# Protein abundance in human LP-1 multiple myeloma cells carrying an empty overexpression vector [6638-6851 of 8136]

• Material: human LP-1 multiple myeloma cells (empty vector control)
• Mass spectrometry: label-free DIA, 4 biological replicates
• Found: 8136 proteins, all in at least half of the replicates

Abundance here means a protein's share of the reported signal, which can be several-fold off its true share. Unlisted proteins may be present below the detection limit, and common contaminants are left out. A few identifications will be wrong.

• PWWP2A (PWWP domain-containing protein 2A)  5.3 ppm
• FUNDC1 (FUN14 domain-containing protein 1)  5.3 ppm
• ALOX5 (Polyunsaturated fatty acid 5-lipoxygenase)  5.3 ppm
• MYOM2 (Myomesin-2)  5.3 ppm
• B3GLCT (Beta-1,3-glucosyltransferase)  5.3 ppm
• CHPT1 (Cholinephosphotransferase 1)  5.3 ppm
• GSDME (Gasdermin-E)  5.3 ppm
• EPHA10 (Ephrin type-A receptor 10)  5.3 ppm, seen in 3 of 4
• APPL2 (DCC-interacting protein 13-beta)  5.3 ppm
• CNNM3 (Metal transporter CNNM3)  5.3 ppm
• FASTKD3 (FAST kinase domain-containing protein 3, mitochondrial)  5.3 ppm
• GALNT6 (Polypeptide N-acetylgalactosaminyltransferase 6)  5.3 ppm
• GTPBP2 (GTP-binding protein 2)  5.3 ppm
• MAPK9 (Mitogen-activated protein kinase 9)  5.3 ppm
• RNF121 (E3 ubiquitin ligase RNF121)  5.3 ppm
• NUDT13 (NAD(P)H pyrophosphatase NUDT13, mitochondrial)  5.3 ppm, seen in 3 of 4
• ITPRID2 (Protein ITPRID2)  5.2 ppm
• MTF1 (Metal regulatory transcription factor 1)  5.2 ppm
• STXBP1 (Syntaxin-binding protein 1)  5.2 ppm
• RNF146 (E3 ubiquitin-protein ligase RNF146)  5.2 ppm
• DCAF15 (DDB1- and CUL4-associated factor 15)  5.2 ppm
• DENND11 (DENN domain-containing protein 11)  5.2 ppm
• ICA1 (Islet cell autoantigen 1)  5.2 ppm
• PAFAH2 (Platelet-activating factor acetylhydrolase 2, cytoplasmic)  5.2 ppm
• HACD2 (Very-long-chain (3R)-3-hydroxyacyl-CoA dehydratase 2)  5.2 ppm
• PLEKHA5 (Pleckstrin homology domain-containing family A member 5)  5.2 ppm
• ABHD3 (Phospholipase ABHD3)  5.2 ppm
• LOC402624 (C2H2-type domain-containing protein)  5.2 ppm
• ATF6B (Cyclic AMP-dependent transcription factor ATF-6 beta)  5.2 ppm
• TERF1 (Telomeric repeat-binding factor 1)  5.2 ppm
• CNOT8 (CCR4-NOT transcription complex subunit 8)  5.2 ppm
• PPP2R2D (Serine/threonine-protein phosphatase 2A 55 kDa regulatory subunit B delta isoform)  5.2 ppm
• COX16 (Cytochrome c oxidase assembly protein COX16 homolog, mitochondrial)  5.2 ppm
• MT-ND4 (NADH-ubiquinone oxidoreductase chain 4)  5.2 ppm
• SERPINB2 (Plasminogen activator inhibitor 2)  5.2 ppm, seen in 2 of 4
• ECE1 (Endothelin-converting enzyme 1)  5.2 ppm
• PACC1 (Proton-activated chloride channel)  5.1 ppm
• ASRGL1 (Isoaspartyl peptidase/L-asparaginase)  5.1 ppm, seen in 3 of 4
• ANKRD52 (Serine/threonine-protein phosphatase 6 regulatory ankyrin repeat subunit C)  5.1 ppm
• SLC25A46 (Mitochondrial outer membrane protein SLC25A46)  5.1 ppm
• OPLAH (5-oxoprolinase)  5.1 ppm
• HIVEP1 (Zinc finger protein 40)  5.1 ppm
• ANKRD16 (Ankyrin repeat domain-containing protein 16)  5.1 ppm
• TEX30 (Testis-expressed protein 30)  5.1 ppm
• DXO (Decapping and exoribonuclease protein)  5.1 ppm
• CLCN6 (H(+)/Cl(-) exchange transporter 6)  5.1 ppm
• TRMT2B (tRNA (uracil-5-)-methyltransferase homolog B)  5.1 ppm
• TMEM131 (Transmembrane protein 131)  5.1 ppm
• CROT (Peroxisomal carnitine O-octanoyltransferase)  5.1 ppm
• PMS2CL (Protein PMS2CL)  5.1 ppm
• C1GALT1 (Glycoprotein-N-acetylgalactosamine 3-beta-galactosyltransferase 1)  5.1 ppm
• GET1 (Guided entry of tail-anchored proteins factor 1)  5.1 ppm
• GALNT10 (Polypeptide N-acetylgalactosaminyltransferase 10)  5.1 ppm, seen in 3 of 4
• CLDN1 (Claudin-1)  5.1 ppm
• GAS6 (Growth arrest-specific protein 6)  5.1 ppm
• CISD3 (CDGSH iron-sulfur domain-containing protein 3, mitochondrial)  5.1 ppm, seen in 3 of 4
• RINL (Ras and Rab interactor-like protein)  5.1 ppm
• ZNF384 (Zinc finger protein 384)  5.1 ppm
• DENND2C (DENN domain-containing protein 2C)  5.1 ppm
• FGFR3 (Fibroblast growth factor receptor 3)  5.1 ppm, seen in 3 of 4
• N4BP2L2 (NEDD4-binding protein 2-like 2)  5.1 ppm
• MTFMT (Methionyl-tRNA formyltransferase, mitochondrial)  5.1 ppm
• KDM8 (Bifunctional peptidase and arginyl-hydroxylase JMJD5)  5.1 ppm
• RNF149 (E3 ubiquitin-protein ligase RNF149)  5.1 ppm
• SEMA3F (Semaphorin-3F)  5 ppm
• PTDSS2 (Phosphatidylserine synthase 2)  5 ppm
• IFT27 (Intraflagellar transport protein 27 homolog)  5 ppm
• FBXO38 (F-box only protein 38)  5 ppm
• ATP4A (Potassium-transporting ATPase alpha chain 1)  5 ppm, seen in 3 of 4
• FAM120C (Constitutive coactivator of PPAR-gamma-like protein 2)  5 ppm
• TRAF7 (E3 ubiquitin-protein ligase TRAF7)  5 ppm
• RBL2 (Retinoblastoma-like protein 2)  5 ppm
• NPTN (Neuroplastin)  5 ppm
• IGFBP4 (Insulin-like growth factor-binding protein 4)  5 ppm
• NOCT (Nocturnin)  5 ppm
• SMAD3 (Mothers against decapentaplegic homolog 3)  5 ppm
• DENND1B (DENN domain-containing protein 1B)  5 ppm
• LY9 (T-lymphocyte surface antigen Ly-9)  5 ppm
• MOSPD2 (Motile sperm domain-containing protein 2)  5 ppm
• YDJC (Carbohydrate deacetylase)  5 ppm
• FERRY3 (Ferry endosomal RAB5 effector complex subunit 3)  5 ppm
• NR2F6 (Nuclear receptor subfamily 2 group F member 6)  5 ppm, seen in 3 of 4
• ALKBH7 (Alpha-ketoglutarate-dependent dioxygenase alkB homolog 7, mitochondrial)  5 ppm
• S1PR2 (Sphingosine 1-phosphate receptor 2)  5 ppm
• MDM1 (Nuclear protein MDM1)  5 ppm
• ISYNA1 (Inositol-3-phosphate synthase 1)  5 ppm
• SULF2 (Extracellular sulfatase Sulf-2)  5 ppm
• PAQR4 (Progestin and adipoQ receptor family member 4)  5 ppm
• BLTP2 (Bridge-like lipid transfer protein family member 2)  5 ppm
• SNAPC2 (snRNA-activating protein complex subunit 2)  5 ppm
• RESF1 (Retroelement silencing factor 1)  5 ppm
• PWWP3A (PWWP domain-containing DNA repair factor 3A)  5 ppm
• ARHGAP31 (Rho GTPase-activating protein 31)  4.9 ppm
• C4B (Complement C4-B)  4.9 ppm
• ST6GAL1 (Beta-galactoside alpha-2,6-sialyltransferase 1)  4.9 ppm
• ZBTB2 (Zinc finger and BTB domain-containing protein 2)  4.9 ppm
• STX11 (Syntaxin-11)  4.9 ppm
• PDP2 ([Pyruvate dehydrogenase [acetyl-transferring]]-phosphatase 2, mitochondrial)  4.9 ppm
• ZBTB38 (Zinc finger and BTB domain-containing protein 38)  4.9 ppm
• PRAME (Melanoma antigen preferentially expressed in tumors)  4.9 ppm
• DNAJB9 (DnaJ homolog subfamily B member 9)  4.9 ppm
• GPCPD1 (Glycerophosphocholine phosphodiesterase GPCPD1)  4.9 ppm
• SENP5 (Sentrin-specific protease 5)  4.9 ppm
• TIMM17B (Mitochondrial import inner membrane translocase subunit Tim17-B)  4.9 ppm
• RASA4 (Ras GTPase-activating protein 4)  4.9 ppm
• VHL (von Hippel-Lindau disease tumor suppressor)  4.9 ppm
• CTC1 (CST complex subunit CTC1)  4.9 ppm
• FBRSL1 (Fibrosin-1-like protein)  4.9 ppm
• MICU2 (Calcium uptake protein 2, mitochondrial)  4.9 ppm
• RARA (Retinoic acid receptor alpha)  4.9 ppm
• GID4 (Glucose-induced degradation protein 4 homolog)  4.9 ppm
• CEP152 (Centrosomal protein of 152 kDa)  4.9 ppm
• ING2 (Inhibitor of growth protein 2)  4.9 ppm
• METTL9 (Protein-L-histidine N-pros-methyltransferase)  4.9 ppm
• NAT14 (Probable N-acetyltransferase 14)  4.9 ppm
• LMO7 (LIM domain only protein 7)  4.9 ppm
• BCAP29 (B-cell receptor-associated protein 29)  4.9 ppm
• C1orf43 (Protein C1orf43)  4.8 ppm
• NFKBIL1 (NF-kappa-B inhibitor-like protein 1)  4.8 ppm
• C5orf24 (UPF0461 protein C5orf24)  4.8 ppm
• MRPL30 (Large ribosomal subunit protein uL30m)  4.8 ppm
• SLC27A3 (Long-chain fatty acid transport protein 3)  4.8 ppm
• GPRIN1 (G protein-regulated inducer of neurite outgrowth 1)  4.8 ppm
• TRIM58 (E3 ubiquitin-protein ligase TRIM58)  4.8 ppm
• NOA1 (Nitric oxide-associated protein 1)  4.8 ppm
• GTPBP6 (Putative GTP-binding protein 6)  4.8 ppm
• HPS4 (BLOC-3 complex member HPS4)  4.8 ppm, seen in 3 of 4
• DUSP23 (Dual specificity protein phosphatase 23)  4.8 ppm
• STON2 (Stonin-2)  4.8 ppm
• TXNDC15 (Thioredoxin domain-containing protein 15)  4.8 ppm
• RAB31 (Ras-related protein Rab-31)  4.8 ppm
• SH3BP2 (SH3 domain-binding protein 2)  4.8 ppm, seen in 3 of 4
• CDAN1 (Codanin-1)  4.8 ppm
• TRAK1 (Trafficking kinesin-binding protein 1)  4.8 ppm
• MYH2 (Myosin-2)  4.8 ppm, seen in 3 of 4
• DVL3 (Segment polarity protein dishevelled homolog DVL-3)  4.8 ppm
• ZBTB14 (Zinc finger and BTB domain-containing protein 14)  4.8 ppm
• FARP2 (FERM, ARHGEF and pleckstrin domain-containing protein 2)  4.8 ppm
• EIF2AK3 (Eukaryotic translation initiation factor 2-alpha kinase 3)  4.8 ppm, seen in 3 of 4
• NMT2 (Glycylpeptide N-tetradecanoyltransferase 2)  4.8 ppm
• ESCO2 (N-acetyltransferase ESCO2)  4.8 ppm
• STRADA (STE20-related kinase adapter protein alpha)  4.8 ppm
• PIK3C2B (Phosphatidylinositol 4-phosphate 3-kinase C2 domain-containing subunit beta)  4.8 ppm
• NTAQ1 (Protein N-terminal glutamine amidohydrolase)  4.8 ppm
• CSPP1 (Centrosome and spindle pole-associated protein 1)  4.8 ppm
• CPAP (Centrosomal P4.1-associated protein)  4.8 ppm
• CCDC180 (Coiled-coil domain-containing protein 180)  4.8 ppm
• RAP1GAP2 (Rap1 GTPase-activating protein 2)  4.8 ppm, seen in 3 of 4
• ADAT3 (Probable inactive tRNA-specific adenosine deaminase-like protein 3)  4.8 ppm
• DTNA (Dystrobrevin alpha)  4.8 ppm
• NFIB (Nuclear factor 1 B-type)  4.8 ppm
• RAB3A (Ras-related protein Rab-3A)  4.8 ppm
• AP4S1 (AP-4 complex subunit sigma-1)  4.8 ppm
• BET1L (BET1-like protein)  4.7 ppm
• TARBP1 (tRNA (guanosine(18)-2'-O)-methyltransferase TARBP1)  4.7 ppm
• TAF13 (Transcription initiation factor TFIID subunit 13)  4.7 ppm
• FAAP100 (Fanconi anemia core complex-associated protein 100)  4.7 ppm
• VRK2 (Serine/threonine-protein kinase VRK2)  4.7 ppm
• STARD4 (StAR-related lipid transfer protein 4)  4.7 ppm
• RHPN2 (Rhophilin-2)  4.7 ppm
• ARHGAP21 (Rho GTPase-activating protein 21)  4.7 ppm
• LRP8 (Low-density lipoprotein receptor-related protein 8)  4.7 ppm, seen in 3 of 4
• MALSU1 (Mitochondrial assembly of ribosomal large subunit protein 1)  4.7 ppm
• TP53INP2 (Tumor protein p53-inducible nuclear protein 2)  4.7 ppm
• SESN2 (Sestrin-2)  4.7 ppm
• KAT2B (Histone acetyltransferase KAT2B)  4.7 ppm
• RALB (Ras-related protein Ral-B)  4.7 ppm
• XPA (DNA repair protein complementing XP-A cells)  4.7 ppm
• RXYLT1 (Ribitol-5-phosphate xylosyltransferase 1)  4.7 ppm
• CDC25B (M-phase inducer phosphatase 2)  4.7 ppm, seen in 3 of 4
• SSH1 (Protein phosphatase Slingshot homolog 1)  4.7 ppm
• ADD2 (Beta-adducin)  4.7 ppm, seen in 3 of 4
• TIMP2 (Metalloproteinase inhibitor 2)  4.7 ppm
• DNAJC30 (DnaJ homolog subfamily C member 30, mitochondrial)  4.7 ppm, seen in 3 of 4
• SLC39A14 (Metal cation symporter ZIP14)  4.7 ppm
• ABHD6 (Monoacylglycerol lipase ABHD6)  4.7 ppm
• ATG4A (Cysteine protease ATG4A)  4.7 ppm
• FBXO9 (F-box only protein 9)  4.7 ppm
• NCKAP1L (Nck-associated protein 1-like)  4.7 ppm
• ZBTB24 (Zinc finger and BTB domain-containing protein 24)  4.7 ppm
• NOSTRIN (Nostrin)  4.6 ppm, seen in 3 of 4
• COL18A1 (Collagen alpha-1(XVIII) chain)  4.6 ppm
• TCEANC2 (Transcription elongation factor A N-terminal and central domain-containing protein 2)  4.6 ppm
• FBXW9 (F-box/WD repeat-containing protein 9)  4.6 ppm
• BRIP1 (Fanconi anemia group J protein)  4.6 ppm
• TRAF4 (TNF receptor-associated factor 4)  4.6 ppm
• UNC93B1 (Protein unc-93 homolog B1)  4.6 ppm
• GNAI1 (Guanine nucleotide-binding protein G(i) subunit alpha-1)  4.6 ppm, seen in 3 of 4
• LTBP1 (Latent-transforming growth factor beta-binding protein 1)  4.6 ppm
• STIM2 (Stromal interaction molecule 2)  4.6 ppm
• QSOX1 (Sulfhydryl oxidase 1)  4.6 ppm
• FAHD2B (Oxaloacetate tautomerase FAHD2B, mitochondrial)  4.6 ppm
• TEC (Tyrosine-protein kinase Tec)  4.6 ppm
• PPP2R2C (Protein phosphatase 2 regulatory subunit Bgamma)  4.6 ppm, seen in 2 of 4
• JAKMIP1 (Janus kinase and microtubule-interacting protein 1)  4.6 ppm
• B4GAT1 (Beta-1,4-glucuronyltransferase 1)  4.6 ppm
• SNRNP35 (U11/U12 small nuclear ribonucleoprotein 35 kDa protein)  4.6 ppm
• NRDE2 (Nuclear exosome regulator NRDE2)  4.6 ppm
• SUPT20H (Transcription factor SPT20 homolog)  4.6 ppm
• MEIS3P2 (Putative homeobox protein Meis3-like 2)  4.6 ppm
• SCML2 (Sex comb on midleg-like protein 2)  4.6 ppm
• ADM (Pro-adrenomedullin)  4.6 ppm, seen in 3 of 4
• TMCO4 (Transmembrane and coiled-coil domain-containing protein 4)  4.6 ppm
• TMEM59 (Transmembrane protein 59)  4.6 ppm
• KIFAP3 (Kinesin-associated protein 3)  4.6 ppm
• SGPP1 (Sphingosine-1-phosphate phosphatase 1)  4.6 ppm
• FBXO5 (F-box only protein 5)  4.6 ppm
• ITPRIP (Inositol 1,4,5-trisphosphate receptor-interacting protein)  4.6 ppm
• GKAP1 (G kinase-anchoring protein 1)  4.6 ppm
• MACO1 (Macoilin)  4.6 ppm
• STK35 (Serine/threonine-protein kinase 35)  4.6 ppm
• RCN3 (Reticulocalbin-3)  4.6 ppm
• HIGD2A (HIG1 domain family member 2A, mitochondrial)  4.6 ppm
• KCNQ5 (Potassium voltage-gated channel subfamily KQT member 5)  4.6 ppm